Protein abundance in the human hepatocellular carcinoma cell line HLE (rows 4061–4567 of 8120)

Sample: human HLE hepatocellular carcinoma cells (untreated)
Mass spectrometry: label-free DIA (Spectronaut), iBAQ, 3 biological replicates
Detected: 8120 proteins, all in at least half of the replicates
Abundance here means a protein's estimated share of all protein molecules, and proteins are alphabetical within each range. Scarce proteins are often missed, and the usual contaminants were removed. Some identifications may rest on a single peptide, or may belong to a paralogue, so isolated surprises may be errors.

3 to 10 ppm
ACADS (Short-chain specific acyl-CoA dehydrogenase, mitochondrial); ACD (Adrenocortical dysplasia protein homolog); ACOX3 (Peroxisomal acyl-coenzyme A oxidase 3); ACTN3 (Alpha-actinin-3); AFDN (Afadin); AFG2B (ATPase family gene 2 protein homolog B); AGFG2 (Arf-GAP domain and FG repeat-containing protein 2); AGL (Glycogen debranching enzyme).
AGO2 (Protein argonaute-2); AGPAT1 (1-acyl-sn-glycerol-3-phosphate acyltransferase alpha); AGPAT5 (1-acyl-sn-glycerol-3-phosphate acyltransferase epsilon); AKAP1 (A-kinase anchor protein 1, mitochondrial); AKAP10 (A-kinase anchor protein 10, mitochondrial); AKT1 (RAC-alpha serine/threonine-protein kinase); ALAD (Delta-aminolevulinic acid dehydratase); ALG2 (Alpha-1,3/1,6-mannosyltransferase ALG2).
ALKBH4 (Alpha-ketoglutarate-dependent dioxygenase alkB homolog 4); AMMECR1 (Nuclear protein AMMECR1); ANAPC5 (Anaphase-promoting complex subunit 5); ANKLE2 (Ankyrin repeat and LEM domain-containing protein 2); ANKZF1 (tRNA endonuclease ANKZF1); ANO10 (Anoctamin-10); AP1S3 (AP-1 complex subunit sigma-3); AP4S1 (AP-4 complex subunit sigma-1).
APPL2 (DCC-interacting protein 13-beta); ARAF (Serine/threonine-protein kinase A-Raf); ARAP1 (Arf-GAP with Rho-GAP domain, ANK repeat and PH domain-containing protein 1); ARG1 (Arginase-1); ARG2 (Arginase-2, mitochondrial); ARIH1 (E3 ubiquitin-protein ligase ARIH1); ARIH2 (E3 ubiquitin-protein ligase ARIH2); ARMC8 (Armadillo repeat-containing protein 8).
ARMCX1 (Armadillo repeat-containing X-linked protein 1); ARPIN (Arpin); ASCC3 (Activating signal cointegrator 1 complex subunit 3); ASRGL1 (Isoaspartyl peptidase/L-asparaginase); ATAT1 (Alpha-tubulin N-acetyltransferase 1); ATL1 (Atlastin-1); ATP13A1 (Endoplasmic reticulum transmembrane helix translocase); ATP2B4 (Plasma membrane calcium-transporting ATPase 4).
ATXN3 (Ataxin-3); BAG5 (BAG family molecular chaperone regulator 5); BCAM (Basal cell adhesion molecule); BCL7C (B-cell CLL/lymphoma 7 protein family member C); BET1L (BET1-like protein); BIRC5 (Baculoviral IAP repeat-containing protein 5); BLOC1S2 (Biogenesis of lysosome-related organelles complex 1 subunit 2); BLOC1S4 (Biogenesis of lysosome-related organelles complex 1 subunit 4).
BLOC1S5 (Biogenesis of lysosome-related organelles complex 1 subunit 5); BORCS5 (BLOC-1-related complex subunit 5); BORCS6 (BLOC-1-related complex subunit 6); BPNT2 (Golgi-resident adenosine 3',5'-bisphosphate 3'-phosphatase); BSDC1 (BSD domain-containing protein 1); BUB1B (Mitotic checkpoint serine/threonine-protein kinase BUB1 beta); BUD13 (BUD13 homolog); C1orf122 (Uncharacterized protein C1orf122).
C1orf50 (Uncharacterized protein C1orf50); C2CD5 (C2 domain-containing protein 5); C8orf82 (UPF0598 protein C8orf82); CAAP1 (Caspase activity and apoptosis inhibitor 1); CALCOCO2 (Calcium-binding and coiled-coil domain-containing protein 2); CAMK2G (Calcium/calmodulin-dependent protein kinase type II subunit gamma); CAPN7 (Calpain-7); CASP4 (Caspase-4).
CAV2 (Caveolin-2); CCDC102A (Coiled-coil domain-containing protein 102A); CCDC167 (Coiled-coil domain-containing protein 167); CCNB2 (G2/mitotic-specific cyclin-B2); CCNH (Cyclin-H); CCNYL1 (Cyclin-Y-like protein 1); CD46 (Membrane cofactor protein); CDC26 (Anaphase-promoting complex subunit CDC26).
CDC42BPB (Serine/threonine-protein kinase MRCK beta); CDC42EP2 (Cdc42 effector protein 2); CDC42EP4 (Cdc42 effector protein 4); CDC6 (Cell division control protein 6 homolog); CDYL (Chromodomain Y-like protein); CENPB (Major centromere autoantigen B); CENPU (Centromere protein U); CEP250 (Centrosome-associated protein CEP250).
CEP41 (Centrosomal protein of 41 kDa); CEP44 (Centrosomal protein of 44 kDa); CHAF1A (Chromatin assembly factor 1 subunit A); CHD1 (Chromodomain-helicase-DNA-binding protein 1); CIAO2A (Cytosolic iron-sulfur assembly component 2A); CIP2A (Protein CIP2A); CLASP2 (CLIP-associating protein 2); CMTM6 (CKLF-like MARVEL transmembrane domain-containing protein 6).
COA4 (Cytochrome c oxidase assembly factor 4 homolog, mitochondrial); COG1 (Conserved oligomeric Golgi complex subunit 1); COG4 (Conserved oligomeric Golgi complex subunit 4); COL1A2 (Collagen alpha-2(I) chain); COMMD1 (COMM domain-containing protein 1); COMMD4 (COMM domain-containing protein 4); COQ5 (2-methoxy-6-polyprenyl-1,4-benzoquinol methylase, mitochondrial); CORO1A (Coronin-1A).
COX15 (Heme A synthase COX15); COX17 (Cytochrome c oxidase copper chaperone); COX19 (Cytochrome c oxidase assembly protein COX19); CPD (Carboxypeptidase D); CPT2 (Carnitine O-palmitoyltransferase 2, mitochondrial); CRTC1 (CREB-regulated transcription coactivator 1); CRYBG3 (Very large A-kinase anchor protein); CSTF2T (Cleavage stimulation factor subunit 2 tau variant).
CTDP1 (RNA polymerase II subunit A C-terminal domain phosphatase); CTSC (Dipeptidyl peptidase 1); CTU2 (Cytoplasmic tRNA 2-thiolation protein 2); CUL4A (Cullin-4A); CYP20A1 (Cytochrome P450 20A1); CYTH2 (Cytohesin-2); DAXX (Death domain-associated protein 6); DBR1 (Lariat debranching enzyme).
DBT (Lipoamide acyltransferase component of branched-chain alpha-keto acid dehydrogenase complex, mitochondrial); DCP1A (mRNA-decapping enzyme 1A); DDX49 (Probable ATP-dependent RNA helicase DDX49); DDX55 (ATP-dependent RNA helicase DDX55); DERPC (Decreased expression in renal and prostate cancer protein); DHX35 (Probable ATP-dependent RNA helicase DHX35); DNM1 (Dynamin-1); DNTTIP1 (Deoxynucleotidyltransferase terminal-interacting protein 1).
DPCD (Protein DPCD); DPH2 (2-(3-amino-3-carboxypropyl)histidine synthase subunit 2); DPY19L1 (Protein C-mannosyl-transferase DPY19L1); DTWD1 (tRNA-uridine aminocarboxypropyltransferase 1); DUS2 (tRNA-dihydrouridine(20) synthase [NAD(P)+]-like); DVL2 (Segment polarity protein dishevelled homolog DVL-2); DYNC2I2 (Cytoplasmic dynein 2 intermediate chain 2); EEF1AKMT4 (EEF1A lysine methyltransferase 4).
EFL1 (Elongation factor-like GTPase 1); EIF5A2 (Eukaryotic translation initiation factor 5A-2); ELOA (Elongin-A); ELP4 (Elongator complex protein 4); ELP5 (Elongator complex protein 5); EMC10 (ER membrane protein complex subunit 10); EMC9 (ER membrane protein complex subunit 9); EML3 (Echinoderm microtubule-associated protein-like 3).
ENDOG (Endonuclease G, mitochondrial); EPHA5 (Ephrin type-A receptor 5); ERCC2 (General transcription and DNA repair factor IIH helicase subunit XPD); ERCC3 (General transcription and DNA repair factor IIH helicase/translocase subunit XPB); ERG28 (Ergosterol biosynthetic protein 28 homolog); ERI3 (ERI1 exoribonuclease 3); ERLEC1 (Endoplasmic reticulum lectin 1); ERRFI1 (ERBB receptor feedback inhibitor 1).
ESPN (Espin); ESS2 (Splicing factor ESS-2 homolog); ETS1 (Protein C-ets-1); EXOC8 (Exocyst complex component 8); EXT2 (Exostosin-2); FAM111B (Serine protease FAM111B); FAM20B (Glycosaminoglycan xylosylkinase); FANCI (Fanconi anemia group I protein).
FBXL18 (F-box/LRR-repeat protein 18); FERMT1 (Fermitin family homolog 1); FHIP2A (FHF complex subunit HOOK interacting protein 2A); FHL3 (Four and a half LIM domains protein 3); FKBP7 (Peptidyl-prolyl cis-trans isomerase FKBP7); FLAD1 (FAD synthase); FLCN (Folliculin); FNBP1L (Formin-binding protein 1-like).
FNBP4 (Formin-binding protein 4); FNTA (Protein farnesyltransferase/geranylgeranyltransferase type-1 subunit alpha); FOXRED1 (FAD-dependent oxidoreductase domain-containing protein 1); FRA10AC1 (Protein FRA10AC1); FRMD8 (FERM domain-containing protein 8); FUCA2 (Plasma alpha-L-fucosidase); FXN (Frataxin, mitochondrial); FYCO1 (FYVE and coiled-coil domain-containing protein 1).
GAA (Lysosomal alpha-glucosidase); GAP43 (Neuromodulin); GDAP1 (Ganglioside-induced differentiation-associated protein 1); GDAP2 (Ganglioside-induced differentiation-associated protein 2); GEMIN4 (Gem-associated protein 4); GEMIN8 (Gem-associated protein 8); GLT8D1 (Glycosyltransferase 8 domain-containing protein 1); GNG5 (Guanine nucleotide-binding protein G(I)/G(S)/G(O) subunit gamma-5).
GOLGA1 (Golgin subfamily A member 1); GOLGA4 (Golgin subfamily A member 4); GOLGA5 (Golgin subfamily A member 5); GOLPH3L (Golgi phosphoprotein 3-like); GPATCH1 (G patch domain-containing protein 1); GPATCH11 (G patch domain-containing protein 11); GPT2 (Alanine aminotransferase 2); GPX4 (Phospholipid hydroperoxide glutathione peroxidase GPX4).
GSTZ1 (Maleylacetoacetate isomerase); GTF2H3 (General transcription factor IIH subunit 3); GYS1 (Glycogen [starch] synthase, muscle); H6PD (GDH/6PGL endoplasmic bifunctional protein); HABP2 (Factor VII-activating protease); HACD2 (Very-long-chain (3R)-3-hydroxyacyl-CoA dehydratase 2); HAUS1 (HAUS augmin-like complex subunit 1); HDAC6 (Protein deacetylase HDAC6).
HINT3 (Adenosine 5'-monophosphoramidase HINT3); HIRIP3 (HIRA-interacting protein 3); HMG20A (High mobility group protein 20A); HOOK1 (Protein Hook homolog 1); HOXC8 (Homeobox protein Hox-C8); HPS6 (BLOC-2 complex member HPS6); HSBP1 (Heat shock factor-binding protein 1); HSCB (Iron-sulfur cluster co-chaperone protein HscB).
HSDL1 (Inactive hydroxysteroid dehydrogenase-like protein 1); HSF1 (Heat shock factor protein 1); HSP90AA4P (Putative heat shock protein HSP 90-alpha A4); HSP90AB2P (Putative heat shock protein HSP 90-beta 2); HTATSF1 (17S U2 SnRNP complex component HTATSF1); IGF2 (Insulin-like growth factor 2); IMPACT (Protein IMPACT); INIP (SOSS complex subunit C).
INTS11 (Integrator complex subunit 11); INTS3 (Integrator complex subunit 3); INTS9 (Integrator complex subunit 9); IPO11 (Importin-11); IPO8 (Importin-8); IQGAP3 (Ras GTPase-activating-like protein IQGAP3); ISG20 (Interferon-stimulated gene 20 kDa protein); ITGB5 (Integrin beta-5).
JUP (Junction plakoglobin); KCTD9 (BTB/POZ domain-containing protein KCTD9); KDSR (3-ketodihydrosphingosine reductase); KEAP1 (Kelch-like ECH-associated protein 1); KIAA1191 (Putative monooxygenase p33MONOX); KIF15 (Kinesin-like protein KIF15); KIF1B (Kinesin-like protein KIF1B); KIF1C (Kinesin-like protein KIF1C).
KIF21A (Kinesin-like protein KIF21A); KIF3A (Kinesin-like protein KIF3A); KMT2A (Histone-lysine N-methyltransferase 2A); KMT2E (Inactive histone-lysine N-methyltransferase 2E); KNOP1 (Lysine-rich nucleolar protein 1); LAT2 (Linker for activation of T-cells family member 2); LDLR (Low-density lipoprotein receptor); LGALSL (Galectin-related protein).
LIPA (Lysosomal acid lipase/cholesteryl ester hydrolase); LMO7 (LIM domain only protein 7); LPCAT1 (Lysophosphatidylcholine acyltransferase 1); LRRC42 (Leucine-rich repeat-containing protein 42); LYN (Tyrosine-protein kinase Lyn); LYRM2 (LYR motif-containing protein 2); MACROD1 (ADP-ribose glycohydrolase MACROD1); MAFG (Transcription factor MafG).
MAN2A1 (Alpha-mannosidase 2); MAP2K4 (Dual specificity mitogen-activated protein kinase kinase 4); MAP3K20 (Mitogen-activated protein kinase kinase kinase 20); MAP4K3 (Mitogen-activated protein kinase kinase kinase kinase 3); MAP4K5 (Mitogen-activated protein kinase kinase kinase kinase 5); MAPK1IP1L (MAPK-interacting and spindle-stabilizing protein-like); MAPK7 (Mitogen-activated protein kinase 7); MAPK8IP3 (C-Jun-amino-terminal kinase-interacting protein 3).
MAPK9 (Mitogen-activated protein kinase 9); MASTL (Serine/threonine-protein kinase greatwall); MAX (Protein max); MB21D2 (Nucleotidyltransferase MB21D2); MECP2 (Methyl-CpG-binding protein 2); MED30 (Mediator of RNA polymerase II transcription subunit 30); MED4 (Mediator of RNA polymerase II transcription subunit 4); MEPCE (7SK snRNA methylphosphate capping enzyme).
MET (Hepatocyte growth factor receptor); METTL16 (RNA N(6)-adenosine-methyltransferase METTL16); METTL2A (tRNA N(3)-cytidine methyltransferase METTL2A); METTL9 (Protein-L-histidine N-pros-methyltransferase); MIER1 (Mesoderm induction early response protein 1); MIF4GD (MIF4G domain-containing protein); MINDY3 (Ubiquitin carboxyl-terminal hydrolase MINDY-3); MKLN1 (Muskelin).
MKRN2 (E3 ubiquitin-protein ligase makorin-2); MLST8 (Target of rapamycin complex subunit LST8); MMACHC (Cyanocobalamin reductase / alkylcobalamin dealkylase); MSH3 (DNA mismatch repair protein Msh3); MT-ND3 (NADH-ubiquinone oxidoreductase chain 3); MTIF2 (Translation initiation factor IF-2, mitochondrial); MTR (Methionine synthase); MTRR (Methionine synthase reductase).
MXRA7 (Matrix-remodeling-associated protein 7); MYO1A (Unconventional myosin-Ia); NAA35 (N-alpha-acetyltransferase 35, NatC auxiliary subunit); NAB2 (NGFI-A-binding protein 2); NADK2 (NAD kinase 2, mitochondrial); NAF1 (H/ACA ribonucleoprotein complex non-core subunit NAF1); NCOR2 (Nuclear receptor corepressor 2); NDE1 (Nuclear distribution protein nudE homolog 1).
NEDD1 (Protein NEDD1); NEDD4 (E3 ubiquitin-protein ligase NEDD4); NEK9 (Serine/threonine-protein kinase Nek9); NEMF (Ribosome quality control complex subunit NEMF); NFAT5 (Nuclear factor of activated T-cells 5); NFKB1 (Nuclear factor NF-kappa-B p105 subunit); NIPA1 (Magnesium transporter NIPA1); NKTR (NK-tumor recognition protein).
NME6 (Nucleoside diphosphate kinase 6); NOL12 (Nucleolar protein 12); NOTCH2 (Neurogenic locus notch homolog protein 2); NPC1 (NPC intracellular cholesterol transporter 1); NQO2 (Ribosyldihydronicotinamide dehydrogenase [quinone]); NSMCE3 (Non-structural maintenance of chromosomes element 3 homolog); NT5C3B (7-methylguanosine phosphate-specific 5'-nucleotidase); NUMBL (Numb-like protein).
NUP188 (Nucleoporin NUP188); NVL (Nuclear valosin-containing protein-like); OBSL1 (Obscurin-like protein 1); ODR4 (Protein odr-4 homolog); OGFOD3 (2-oxoglutarate and iron-dependent oxygenase domain-containing protein 3); ORC1 (Origin recognition complex subunit 1); ORC5 (Origin recognition complex subunit 5); ORMDL3 (ORM1-like protein 3).
OTULIN (Ubiquitin thioesterase otulin); PALS1 (Protein PALS1); PANK2 (Pantothenate kinase 2, mitochondrial); PBX2 (Pre-B-cell leukemia transcription factor 2); PCID2 (PCI domain-containing protein 2); PCIF1 (mRNA (2'-O-methyladenosine-N(6)-)-methyltransferase); PDCD2 (Programmed cell death protein 2); PDLIM2 (PDZ and LIM domain protein 2).
PDRG1 (p53 and DNA damage-regulated protein 1); PFN3 (Profilin-3); PHKG2 (Phosphorylase b kinase gamma catalytic chain, liver/testis isoform); PHLDB2 (Pleckstrin homology-like domain family B member 2); PIAS4 (E3 SUMO-protein ligase PIAS4); PIGU (GPI-anchor transamidase component PIGU); PIK3C3 (Phosphatidylinositol 3-kinase catalytic subunit type 3); PKP2 (Plakophilin-2).
PLAU (Urokinase-type plasminogen activator); PLEKHA5 (Pleckstrin homology domain-containing family A member 5); PLEKHA6 (Pleckstrin homology domain-containing family A member 6); PLEKHF2 (Pleckstrin homology domain-containing family F member 2); PLGRKT (Plasminogen receptor (KT)); PNMA1 (Paraneoplastic antigen Ma1); POGZ (Pogo transposable element with ZNF domain); POLR1B (DNA-directed RNA polymerase I subunit RPA2).
POLR1F (DNA-directed RNA polymerase I subunit RPA43); POM121C (Nuclear envelope pore membrane protein POM 121C); POU2F1 (POU domain, class 2, transcription factor 1); PPOX (Protoporphyrinogen oxidase); PPP1R12C (Protein phosphatase 1 regulatory subunit 12C); PPP1R21 (Protein phosphatase 1 regulatory subunit 21); PPP2R5A (Serine/threonine-protein phosphatase 2A 56 kDa regulatory subunit alpha isoform); PPP3R1 (Calcineurin subunit B type 1).
PPP4R3B (Serine/threonine-protein phosphatase 4 regulatory subunit 3B); PRKAB1 (5'-AMP-activated protein kinase subunit beta-1); PRR11 (Proline-rich protein 11); PRUNE1 (Exopolyphosphatase PRUNE1); PSMB10 (Proteasome subunit beta type-10); PSMC3IP (Homologous-pairing protein 2 homolog); PTDSS2 (Phosphatidylserine synthase 2); PTGIS (Prostacyclin synthase).
PTPN13 (Tyrosine-protein phosphatase non-receptor type 13); PUM2 (Pumilio homolog 2); PXMP2 (Peroxisomal membrane protein 2); PYGO2 (Pygopus homolog 2); QSOX1 (Sulfhydryl oxidase 1); RAB11FIP4 (Rab11 family-interacting protein 4); RAB11FIP5 (Rab11 family-interacting protein 5); RAB29 (Ras-related protein Rab-7L1).
RAB31 (Ras-related protein Rab-31); RAB39B (Ras-related protein Rab-39B); RAB8B (Ras-related protein Rab-8B); RABEP1 (Rab GTPase-binding effector protein 1); RABEP2 (Rab GTPase-binding effector protein 2); RABGEF1 (Rab5 GDP/GTP exchange factor); RABL3 (Rab-like protein 3); RAC3 (Ras-related C3 botulinum toxin substrate 3).
RALBP1 (RalA-binding protein 1); RBCK1 (RanBP-type and C3HC4-type zinc finger-containing protein 1); RBM33 (RNA-binding protein 33); RBM6 (RNA-binding protein 6); RBMX2 (RNA-binding motif protein, X-linked 2); RBMXL1 (RNA binding motif protein, X-linked-like-1); RELCH (RAB11-binding protein RELCH); RELL1 (RELT-like protein 1).
RETSAT (All-trans-retinol 13,14-reductase); RFT1 (Man(5)GlcNAc(2)-PP-dolichol translocation protein RFT1); RGS20 (Regulator of G-protein signaling 20); RHOT1 (Mitochondrial Rho GTPase 1); RIF1 (Telomere-associated protein RIF1); RNF113A (E3 ubiquitin-protein ligase RNF113A); RNF126 (E3 ubiquitin-protein ligase RNF126); RNF213 (E3 ubiquitin-protein ligase RNF213).
RPS6KB1 (Ribosomal protein S6 kinase beta-1); RPTOR (Regulatory-associated protein of mTOR); RSF1 (Remodeling and spacing factor 1); RYBP (RING1 and YY1-binding protein); S100A9 (Protein S100-A9); SCAF11 (Protein SCAF11); SCML2 (Sex comb on midleg-like protein 2); SCRN3 (Secernin-3).
SEL1L (Protein sel-1 homolog 1); SHPK (Sedoheptulokinase); SIPA1 (Signal-induced proliferation-associated protein 1); SIRT1 (NAD-dependent protein deacetylase sirtuin-1); SIRT5 (NAD-dependent protein deacylase sirtuin-5, mitochondrial); SLC12A4 (Solute carrier family 12 member 4); SLC1A4 (Neutral amino acid transporter A); SLC4A2 (Anion exchange protein 2).
SLC5A6 (Sodium-dependent multivitamin transporter); SLC7A6OS (Probable RNA polymerase II nuclear localization protein SLC7A6OS); SMAD4 (Mothers against decapentaplegic homolog 4); SMG8 (Nonsense-mediated mRNA decay factor SMG8); SMYD3 (Histone-lysine N-methyltransferase SMYD3); SNUPN (Snurportin-1); SNX24 (Sorting nexin-24); SOWAHC (Ankyrin repeat domain-containing protein SOWAHC).
SP1 (Transcription factor Sp1); SPAST (Spastin); SPATA20 (Spermatogenesis-associated protein 20); SPG21 (Maspardin); SRC (Proto-oncogene tyrosine-protein kinase Src); SRGAP2 (SLIT-ROBO Rho GTPase-activating protein 2); STAG2 (Cohesin subunit SA-2); STARD13 (StAR-related lipid transfer protein 13).
STEEP1 (STING ER exit protein); STK25 (Serine/threonine-protein kinase 25); STX16 (Syntaxin-16); STX6 (Syntaxin-6); SUOX (Sulfite oxidase, mitochondrial); SUV39H1 (Histone-lysine N-methyltransferase SUV39H1); SYNC (Syncoilin); SYNE1 (Nesprin-1).
SYNM (Synemin); SYNPO (Synaptopodin); TAF6 (Transcription initiation factor TFIID subunit 6); TAOK3 (Serine/threonine-protein kinase TAO3); TAP1 (Antigen peptide transporter 1); TAP2 (Antigen peptide transporter 2); TARBP2 (RISC-loading complex subunit TARBP2); TBC1D10A (TBC1 domain family member 10A).
TBC1D20 (TBC1 domain family member 20); TBCEL (Tubulin-specific chaperone cofactor E-like protein); TBL1X (F-box-like/WD repeat-containing protein TBL1X); TBXT (T-box transcription factor T); TCEAL1 (Transcription elongation factor A protein-like 1); TCIRG1 (V-type proton ATPase 116 kDa subunit a 3); TCP11L1 (T-complex protein 11-like protein 1); TDRKH (Tudor and KH domain-containing protein).
TEAD1 (Transcriptional enhancer factor TEF-1); TIMM29 (Mitochondrial import inner membrane translocase subunit Tim29); TIMMDC1 (Complex I assembly factor TIMMDC1, mitochondrial); TLE1 (Transducin-like enhancer protein 1); TMED8 (Protein TMED8); TMEM201 (Transmembrane protein 201); TOMM7 (Mitochondrial import receptor subunit TOM7 homolog); TOR1AIP2 (Torsin-1A-interacting protein 2).
TOR1B (Torsin-1B); TPRG1L (Tumor protein p63-regulated gene 1-like protein); TRAF2 (TNF receptor-associated factor 2); TRAPPC11 (Trafficking protein particle complex subunit 11); TRAPPC12 (Trafficking protein particle complex subunit 12); TRAPPC8 (Trafficking protein particle complex subunit 8); TRIO (Triple functional domain protein); TRIP11 (Thyroid receptor-interacting protein 11).
TRMT2A (tRNA (uracil-5-)-methyltransferase homolog A); TRMT5 (tRNA (guanine(37)-N(1))-methyltransferase); TRPV2 (Transient receptor potential cation channel subfamily V member 2); TSPYL4 (Testis-specific Y-encoded-like protein 4); TTC19 (Tetratricopeptide repeat protein 19, mitochondrial); TTF2 (Transcription termination factor 2); TTI1 (TELO2-interacting protein 1 homolog); TTI2 (TELO2-interacting protein 2).
TTK (Dual specificity protein kinase TTK); TTPAL (Alpha-tocopherol transfer protein-like); TUBB2B (Tubulin beta-2B chain); TULP3 (Tubby-related protein 3); TXN2 (Thioredoxin, mitochondrial); TYW5 (tRNA wybutosine-synthesizing protein 5); UAP1L1 (UDP-N-acetylhexosamine pyrophosphorylase-like protein 1); UBAC2 (Ubiquitin-associated domain-containing protein 2).
UBAP1 (Ubiquitin-associated protein 1); UCKL1 (Uridine-cytidine kinase-like 1); UGCG (Ceramide glucosyltransferase); URM1 (Ubiquitin-related modifier 1); USE1 (Vesicle transport protein USE1); USP11 (Ubiquitin carboxyl-terminal hydrolase 11); USP13 (Ubiquitin carboxyl-terminal hydrolase 13); USP28 (Ubiquitin carboxyl-terminal hydrolase 28).
USP36 (Ubiquitin carboxyl-terminal hydrolase 36); USP8 (Ubiquitin carboxyl-terminal hydrolase 8); VAC14 (Protein VAC14 homolog); VCPIP1 (Deubiquitinating protein VCPIP1); VLDLR (Very low-density lipoprotein receptor); VMP1 (Vacuole membrane protein 1); VPS11 (Vacuolar protein sorting-associated protein 11 homolog); VPS37A (Vacuolar protein sorting-associated protein 37A).
VPS52 (Vacuolar protein sorting-associated protein 52 homolog); VPS53 (Vacuolar protein sorting-associated protein 53 homolog); VPS72 (Vacuolar protein sorting-associated protein 72 homolog); WAPL (Wings apart-like protein homolog); WASHC4 (WASH complex subunit 4); WDR26 (WD repeat-containing protein 26); WDR48 (WD repeat-containing protein 48); WDR6 (tRNA (34-2'-O)-methyltransferase regulator WDR6).
WDR70 (WD repeat-containing protein 70); WRAP53 (Telomerase Cajal body protein 1); YEATS4 (YEATS domain-containing protein 4); YIF1A (Protein YIF1A); YIPF3 (Protein YIPF3); YIPF6 (Protein YIPF6); ZBTB8OS (Protein archease); ZC3H18 (Zinc finger CCCH domain-containing protein 18).
ZC3H4 (Zinc finger CCCH domain-containing protein 4); ZC3H7B (Zinc finger CCCH domain-containing protein 7B); ZFAND1 (AN1-type zinc finger protein 1); ZFP36L1 (mRNA decay activator protein ZFP36L1); ZMAT2 (Zinc finger matrin-type protein 2); ZMYM3 (Zinc finger MYM-type protein 3); ZNF439 (Zinc finger protein 439); ZNF511 (Zinc finger protein 511).
ZNF579 (Zinc finger protein 579); ZNF787 (Zinc finger protein 787); ZNHIT6 (Box C/D snoRNA protein 1).